**Protein abundance in differentiated human SGBS adipocytes after 24 h of DMSO vehicle [1-284 of 7957]**

SGBS cells are a human preadipocyte strain from a patient with Simpson-Golabi-Behmel syndrome, widely used because they differentiate efficiently into fat cells in culture. Here the differentiated adipocytes were kept for 24 hours in the solvent DMSO alone. They served as the vehicle control in a study of bisphenol A and its halogenated alternatives, and their total cellular protein was measured.

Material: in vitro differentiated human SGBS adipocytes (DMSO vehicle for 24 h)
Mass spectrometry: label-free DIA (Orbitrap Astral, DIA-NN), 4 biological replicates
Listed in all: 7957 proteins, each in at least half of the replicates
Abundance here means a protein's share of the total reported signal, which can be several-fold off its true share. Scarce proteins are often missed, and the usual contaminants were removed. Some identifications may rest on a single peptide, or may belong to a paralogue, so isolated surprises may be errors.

FABP4 (Fatty acid-binding protein, adipocyte)	5.9%
VIM (Vimentin)	3.2%
ALDOA (Fructose-bisphosphate aldolase A)	2.4%
ACTG1 (Actin, cytoplasmic 2)	1.6%
AKR1C2 (Aldo-keto reductase family 1 member C2)	1%
GPD1 (Glycerol-3-phosphate dehydrogenase [NAD(+)], cytoplasmic)	0.99%
FASN (Fatty acid synthase)	0.95%
ENO1 (Alpha-enolase)	0.87%
ANXA5 (Annexin A5)	0.8%
GAPDH (Glyceraldehyde-3-phosphate dehydrogenase)	0.67%
LDHA (L-lactate dehydrogenase A chain)	0.66%
ACSL1 (Long-chain-fatty-acid--CoA ligase 1)	0.63%
PRXL2A (Peroxiredoxin-like 2A)	0.63%
AKR1C3 (Aldo-keto reductase family 1 member C3)	0.58%
EEF1A1 (Elongation factor 1-alpha 1)	0.58%
TKT (Transketolase)	0.56%
SERPINH1 (Serpin H1)	0.56%
ANXA2 (Annexin A2)	0.56%
HSD17B12 (Very-long-chain 3-oxoacyl-CoA reductase)	0.56%
ACLY (ATP-citrate synthase)	0.55%
PRDX6 (Peroxiredoxin-6)	0.45%
ANXA6 (Annexin A6)	0.44%
TUBB3 (Tubulin beta-3 chain)	0.43%
MDH2 (Malate dehydrogenase, mitochondrial)	0.43%
MDH1 (Malate dehydrogenase, cytoplasmic)	0.43%
ANXA1 (Annexin A1)	0.42%
YWHAE (14-3-3 protein epsilon)	0.37%
ACAA2 (3-ketoacyl-CoA thiolase, mitochondrial)	0.35%
ME1 (NADP-dependent malic enzyme)	0.35%
TUBA1C (Tubulin alpha-1C chain)	0.35%
IDH1 (Isocitrate dehydrogenase [NADP] cytoplasmic)	0.35%
HSP90AA1 (Heat shock protein HSP 90-alpha)	0.34%
ECHDC1 (Ethylmalonyl-CoA decarboxylase)	0.34%
HADH (Hydroxyacyl-coenzyme A dehydrogenase, mitochondrial)	0.33%
MGST1 (Microsomal glutathione S-transferase 1)	0.32%
ADH1B (All-trans-retinol dehydrogenase [NAD(+)] ADH1B)	0.32%
PLIN4 (Perilipin-4)	0.32%
TALDO1 (Transaldolase)	0.31%
HADHA (Trifunctional enzyme subunit alpha, mitochondrial)	0.3%
HSPA5 (Endoplasmic reticulum chaperone BiP)	0.3%
PRDX2 (Peroxiredoxin-2)	0.29%
TUBA4A (Tubulin alpha-4A chain)	0.29%
HSPA8 (Heat shock cognate 71 kDa protein)	0.29%
DECR1 (2,4-dienoyl-CoA reductase [(3E)-enoyl-CoA-producing], mitochondrial)	0.28%
ACTN4 (Alpha-actinin-4)	0.28%
PGK1 (Phosphoglycerate kinase 1)	0.28%
RTN3 (Reticulon-3)	0.28%
EPHX1 (Epoxide hydrolase 1)	0.28%
RTN4 (Reticulon-4)	0.27%
SLC25A1 (Tricarboxylate transport protein, mitochondrial)	0.27%
CS (Citrate synthase, mitochondrial)	0.26%
CTSD (Cathepsin D)	0.26%
HSPD1 (60 kDa heat shock protein, mitochondrial)	0.25%
TUBB6 (Tubulin beta-6 chain)	0.25%
ASS1 (Argininosuccinate synthase)	0.25%
PEBP1 (Phosphatidylethanolamine-binding protein 1)	0.25%
PGD (6-phosphogluconate dehydrogenase, decarboxylating)	0.24%
PRDX4 (Peroxiredoxin-4)	0.24%
ATP5F1B (ATP synthase F(1) complex subunit beta, mitochondrial)	0.24%
ATP5F1A (ATP synthase F(1) complex subunit alpha, mitochondrial)	0.24%
PPIA (Peptidyl-prolyl cis-trans isomerase A)	0.24%
SCD (Stearoyl-CoA desaturase)	0.23%
CYCS (Cytochrome c)	0.23%
MYH9 (Myosin-9)	0.22%
AHNAK (Neuroblast differentiation-associated protein AHNAK)	0.22%
DNAJB1 (DnaJ homolog subfamily B member 1)	0.22%
ACSS2 (Acetyl-coenzyme A synthetase, cytoplasmic)	0.22%
CAVIN1 (Caveolae-associated protein 1)	0.22%
ETFA (Electron transfer flavoprotein subunit alpha, mitochondrial)	0.21%
ALDH1L1 (Cytosolic 10-formyltetrahydrofolate dehydrogenase)	0.21%
PKM (Pyruvate kinase PKM)	0.2%
LETM1 (Mitochondrial proton/calcium exchanger protein)	0.2%
PGAM1 (Phosphoglycerate mutase 1)	0.2%
G6PD (Glucose-6-phosphate 1-dehydrogenase)	0.2%
TECR (Very-long-chain enoyl-CoA reductase)	0.2%
TAGLN (Transgelin)	0.2%
RPS27A (Ubiquitin-ribosomal protein eS31 fusion protein)	0.19%
FABP5 (Fatty acid-binding protein 5)	0.19%
MVD (Diphosphomevalonate decarboxylase)	0.19%
PFN1 (Profilin-1)	0.19%
LDHB (L-lactate dehydrogenase B chain)	0.19%
ACSF2 (Medium-chain acyl-CoA ligase ACSF2, mitochondrial)	0.19%
SLC25A6 (ADP/ATP translocase 3)	0.18%
YWHAG (14-3-3 protein gamma)	0.18%
ACOT2 (Acyl-coenzyme A thioesterase 2, mitochondrial)	0.18%
TRAP1 (Heat shock protein 75 kDa, mitochondrial)	0.18%
ENO3 (Beta-enolase)	0.18%
EHD2 (EH domain-containing protein 2)	0.18%
AOC3 (Amine oxidase [copper-containing] 3)	0.17%
PDIA6 (Protein disulfide-isomerase A6)	0.17%
FDPS (Farnesyl pyrophosphate synthase)	0.17%
TPI1 (Triosephosphate isomerase)	0.17%
ECHS1 (Enoyl-CoA hydratase, mitochondrial)	0.17%
HADHB (Trifunctional enzyme subunit beta, mitochondrial)	0.16%
CD36 (Platelet glycoprotein 4)	0.16%
HSPA9 (Stress-70 protein, mitochondrial)	0.16%
PRDX5 (Peroxiredoxin-5, mitochondrial)	0.16%
CYB5R3 (NADH-cytochrome b5 reductase 3)	0.16%
TUBB (Tubulin beta chain)	0.15%
NME1 (Nucleoside diphosphate kinase A)	0.15%
POLD1 (DNA polymerase delta catalytic subunit)	0.15%
GBE1 (1,4-alpha-glucan-branching enzyme)	0.15%
PSAT1 (Phosphoserine aminotransferase)	0.15%
PGM1 (Phosphoglucomutase-1)	0.15%
CAV1 (Caveolin-1)	0.15%
APMAP (Adipocyte plasma membrane-associated protein)	0.15%
HSP90AB1 (Heat shock protein HSP 90-beta)	0.14%
ETFB (Electron transfer flavoprotein subunit beta)	0.14%
CFL1 (Cofilin-1)	0.14%
NSDHL (Sterol-4-alpha-carboxylate 3-dehydrogenase, decarboxylating)	0.14%
VDAC1 (Non-selective voltage-gated ion channel VDAC1)	0.14%
YWHAZ (14-3-3 protein zeta/delta)	0.14%
PPIB (Peptidyl-prolyl cis-trans isomerase B)	0.14%
HSP90B1 (Endoplasmin)	0.14%
RPS13 (Small ribosomal subunit protein uS15)	0.14%
SERPINB6 (Serpin B6)	0.14%
P4HB (Protein disulfide-isomerase)	0.14%
CANX (Calnexin)	0.14%
PRDX1 (Peroxiredoxin-1)	0.14%
ACTG2 (Actin, gamma-enteric smooth muscle)	0.13%
ITGAV (Integrin alpha-V)	0.13%
UGP2 (UTP--glucose-1-phosphate uridylyltransferase)	0.13%
MSN (Moesin)	0.13%
PHB2 (Prohibitin-2)	0.13%
PC (Pyruvate carboxylase, mitochondrial)	0.13%
ACTN1 (Alpha-actinin-1)	0.13%
ACO2 (Aconitate hydratase, mitochondrial)	0.13%
RAB10 (Ras-related protein Rab-10)	0.13%
HSPB1 (Heat shock protein beta-1)	0.13%
ARL6IP5 (PRA1 family protein 3)	0.13%
RPS16 (Small ribosomal subunit protein uS9)	0.13%
AKR1B1 (Aldo-keto reductase family 1 member B1)	0.13%
RAB1A (Ras-related protein Rab-1A)	0.13%
DLAT (Dihydrolipoyllysine-residue acetyltransferase component of pyruvate dehydrogenase complex, mitochondrial)	0.13%
GPI (Glucose-6-phosphate isomerase)	0.12%
VDAC2 (Non-selective voltage-gated ion channel VDAC2)	0.12%
TMT1A (Thiol S-methyltransferase TMT1A)	0.12%
RAP1GDS1 (Rap1 GTPase-GDP dissociation stimulator 1)	0.12%
GSTP1 (Glutathione S-transferase P)	0.12%
PLEC (Plectin)	0.12%
HSPA6 (Heat shock 70 kDa protein 6)	0.12%
EBP (3-beta-hydroxysteroid-Delta(8),Delta(7)-isomerase)	0.12%
UQCRC2 (Cytochrome b-c1 complex subunit 2, mitochondrial)	0.11%
TST (Thiosulfate sulfurtransferase)	0.11%
SURF4 (Surfeit locus protein 4)	0.11%
DPYSL2 (Dihydropyrimidinase-related protein 2)	0.11%
ASPSCR1 (Tether containing UBX domain for GLUT4)	0.11%
ALDH1B1 (Aldehyde dehydrogenase X, mitochondrial)	0.11%
ACACB (Acetyl-CoA carboxylase 2)	0.11%
PLIN1 (Perilipin-1)	0.11%
EEF2 (Elongation factor 2)	0.11%
HSDL2 (Hydroxysteroid dehydrogenase-like protein 2)	0.11%
CALR (Calreticulin)	0.11%
EIF5A2 (Eukaryotic translation initiation factor 5A-2)	0.11%
CAT (Catalase)	0.1%
ATP5PO (ATP synthase peripheral stalk subunit OSCP, mitochondrial)	0.1%
ALDH9A1 (4-trimethylaminobutyraldehyde dehydrogenase)	0.1%
LONP1 (Lon protease homolog, mitochondrial)	0.1%
DSTN (Destrin)	0.1%
SAR1A (Small COPII coat GTPase SAR1A)	0.1%
TUBB4B (Tubulin beta-4B chain)	0.1%
PDIA3 (Protein disulfide-isomerase A3)	0.1%
EIF4A1 (Eukaryotic initiation factor 4A-I)	0.099%
CAP1 (Adenylyl cyclase-associated protein 1)	0.099%
CLTC (Clathrin heavy chain 1)	0.098%
RPL18 (Large ribosomal subunit protein eL18)	0.098%
PHB1 (Prohibitin 1)	0.098%
PCYOX1 (Prenylcysteine oxidase 1)	0.097%
MPC2 (Mitochondrial pyruvate carrier 2)	0.096%
POLR1C (DNA-directed RNA polymerases I and III subunit RPAC1)	0.095%
TUFM (Elongation factor Tu, mitochondrial)	0.095%
RPS20 (Small ribosomal subunit protein uS10)	0.095%
HSD17B4 (Peroxisomal multifunctional enzyme type 2)	0.095%
AP1M1 (AP-1 complex subunit mu-1)	0.094%
LIPE (Hormone-sensitive lipase)	0.094%
VCP (Transitional endoplasmic reticulum ATPase)	0.093%
PDHA1 (Pyruvate dehydrogenase E1 component subunit alpha, somatic form, mitochondrial)	0.093%
ACADM (Medium-chain specific acyl-CoA dehydrogenase, mitochondrial)	0.093%
ARF4 (ADP-ribosylation factor 4)	0.093%
FHL1 (Four and a half LIM domains protein 1)	0.092%
CKB (Creatine kinase B-type)	0.091%
ACADVL (Very long-chain specific acyl-CoA dehydrogenase, mitochondrial)	0.089%
DLST (Dihydrolipoyllysine-residue succinyltransferase component of 2-oxoglutarate dehydrogenase complex, mitochondrial)	0.089%
RPS18 (Small ribosomal subunit protein uS13)	0.088%
GDI2 (Rab GDP dissociation inhibitor beta)	0.088%
LMNA (Prelamin-A/C)	0.087%
HSPE1 (10 kDa heat shock protein, mitochondrial)	0.087%
RPS5 (Small ribosomal subunit protein uS7)	0.086%
DLD (Dihydrolipoyl dehydrogenase, mitochondrial)	0.086%
MRPL41 (Large ribosomal subunit protein mL41)	0.085%
VKORC1L1 (Vitamin K epoxide reductase complex subunit 1-like protein 1)	0.084%
SLC25A3 (Solute carrier family 25 member 3)	0.083%
PDHB (Pyruvate dehydrogenase E1 component subunit beta, mitochondrial)	0.083%
WASF2 (Actin-binding protein WASF2)	0.083%
DSP (Desmoplakin)	0.083%
VDAC3 (Non-selective voltage-gated ion channel VDAC3)	0.083%
COX4I1 (Cytochrome c oxidase subunit 4 isoform 1, mitochondrial)	0.083%
RPLP0 (Large ribosomal subunit protein uL10)	0.082%
EEF1G (Elongation factor 1-gamma)	0.082%
EHD4 (EH domain-containing protein 4)	0.082%
CRYZL1 (Quinone oxidoreductase-like protein 1)	0.081%
GLUD1 (Glutamate dehydrogenase 1, mitochondrial)	0.081%
BCAP31 (B-cell receptor-associated protein 31)	0.081%
SLMAP (Sarcolemmal membrane-associated protein)	0.081%
LDLRAP1 (Low density lipoprotein receptor adapter protein 1)	0.08%
GANAB (Neutral alpha-glucosidase AB)	0.08%
MT-CO2 (Cytochrome c oxidase subunit 2)	0.079%
NDUFA13 (NADH dehydrogenase [ubiquinone] 1 alpha subcomplex subunit 13)	0.079%
MGST3 (Glutathione S-transferase 3, mitochondrial)	0.079%
HNRNPA2B1 (Heterogeneous nuclear ribonucleoproteins A2/B1)	0.079%
RAB33B (Ras-related protein Rab-33B)	0.078%
ACOT1 (Acyl-coenzyme A thioesterase 1)	0.078%
STOM (Stomatin)	0.078%
CAVIN2 (Caveolae-associated protein 2)	0.078%
PSMA6 (Proteasome subunit alpha type-6)	0.078%
FLNA (Filamin-A)	0.077%
EHBP1 (EH domain-binding protein 1)	0.077%
VAT1 (Synaptic vesicle membrane protein VAT-1 homolog)	0.077%
RPS15A (Small ribosomal subunit protein uS8)	0.077%
RPL27A (Large ribosomal subunit protein uL15)	0.076%
ECH1 (Delta(3,5)-Delta(2,4)-dienoyl-CoA isomerase, mitochondrial)	0.075%
STX11 (Syntaxin-11)	0.074%
SUCLG1 (Succinate--CoA ligase [ADP/GDP-forming] subunit alpha, mitochondrial)	0.074%
HIBCH (3-hydroxyisobutyryl-CoA hydrolase, mitochondrial)	0.074%
EIF3B (Eukaryotic translation initiation factor 3 subunit B)	0.074%
AGPAT2 (1-acyl-sn-glycerol-3-phosphate acyltransferase beta)	0.073%
HSPA1L (Heat shock 70 kDa protein 1-like)	0.073%
ATP5F1C (ATP synthase F(1) complex subunit gamma, mitochondrial)	0.073%
RPN1 (Dolichyl-diphosphooligosaccharide--protein glycosyltransferase subunit 1)	0.073%
RIPK1 (Receptor-interacting serine/threonine-protein kinase 1)	0.073%
HNRNPK (Heterogeneous nuclear ribonucleoprotein K)	0.072%
AK4 (Adenylate kinase 4, mitochondrial)	0.072%
ASAP1 (Arf-GAP with SH3 domain, ANK repeat and PH domain-containing protein 1)	0.071%
ADH5 (Alcohol dehydrogenase class-3)	0.071%
SUGT1 (Protein SGT1 homolog)	0.071%
RETSAT (All-trans-retinol 13,14-reductase)	0.071%
AOX1 (Aldehyde oxidase)	0.071%
UQCRC1 (Cytochrome b-c1 complex subunit 1, mitochondrial)	0.071%
ARHGDIA (Rho GDP-dissociation inhibitor 1)	0.071%
CYC1 (Cytochrome c1, heme protein, mitochondrial)	0.07%
SLC25A5 (ADP/ATP translocase 2)	0.07%
SMAD2 (Mothers against decapentaplegic homolog 2)	0.07%
RPL13 (Large ribosomal subunit protein eL13)	0.069%
MGLL (Monoglyceride lipase)	0.068%
RPS3A (Small ribosomal subunit protein eS1)	0.068%
TPR (Nucleoprotein TPR)	0.068%
PTCD3 (Small ribosomal subunit protein mS39)	0.067%
MTCH2 (Mitochondrial carrier homolog 2)	0.067%
RPS2 (Small ribosomal subunit protein uS5)	0.067%
HSD17B10 (3-hydroxyacyl-CoA dehydrogenase type-2)	0.067%
LRRC59 (Leucine-rich repeat-containing protein 59)	0.067%
BLVRB (Flavin reductase (NADPH))	0.067%
YWHAB (14-3-3 protein beta/alpha)	0.067%
CAPZA2 (F-actin-capping protein subunit alpha-2)	0.066%
ILF2 (Interleukin enhancer-binding factor 2)	0.065%
RPL14 (Large ribosomal subunit protein eL14)	0.065%
RPL12 (Large ribosomal subunit protein uL11)	0.065%
IMMT (MICOS complex subunit MIC60)	0.064%
RPL4 (Large ribosomal subunit protein uL4)	0.064%
ABHD14B (Putative protein-lysine deacylase ABHD14B)	0.064%
APOE (Apolipoprotein E)	0.064%
RPS10 (Small ribosomal subunit protein eS10)	0.063%
STBD1 (Starch-binding domain-containing protein 1)	0.063%
COX6C (Cytochrome c oxidase subunit 6C)	0.062%
GLUD2 (Glutamate dehydrogenase 2, mitochondrial)	0.062%
ALDH1L2 (Mitochondrial 10-formyltetrahydrofolate dehydrogenase)	0.062%
GNAS (Guanine nucleotide-binding protein G(s) subunit alpha isoforms XLas)	0.062%
BSG (Basigin)	0.062%
NME2 (Nucleoside diphosphate kinase B)	0.061%
ATAD3B (ATPase family AAA domain-containing protein 3B)	0.061%
PYGB (Glycogen phosphorylase, brain form)	0.06%
PSMA1 (Proteasome subunit alpha type-1)	0.06%
RPL17 (Large ribosomal subunit protein uL22)	0.06%
NDUFS7 (NADH dehydrogenase [ubiquinone] iron-sulfur protein 7, mitochondrial)	0.06%
RPL13A (Large ribosomal subunit protein uL13)	0.06%
ME2 (NAD-dependent malic enzyme, mitochondrial)	0.059%
RPL29 (Large ribosomal subunit protein eL29)	0.059%
CALD1 (Caldesmon)	0.059%
POR (NADPH--cytochrome P450 reductase)	0.059%
HK2 (Hexokinase-2)	0.059%
XRCC5 (X-ray repair cross-complementing protein 5)	0.059%
HMOX1 (Heme oxygenase 1)	0.058%
MTHFD1 (C-1-tetrahydrofolate synthase, cytoplasmic)	0.058%
RPL23 (Large ribosomal subunit protein uL14)	0.058%

The most abundant proteins include the adipocyte fatty acid-binding protein FABP4, the lipid-synthesis enzymes FASN, ACLY and ME1, glycerol-3-phosphate dehydrogenase GPD1, ACSL1 and the lipid droplet coat protein PLIN4, as expected for lipid-storing fat cells. The steroid- and prostaglandin-metabolising reductases AKR1C2 and AKR1C3 also rank near the top. Vimentin is very abundant, which fits the mesenchymal origin of these cells.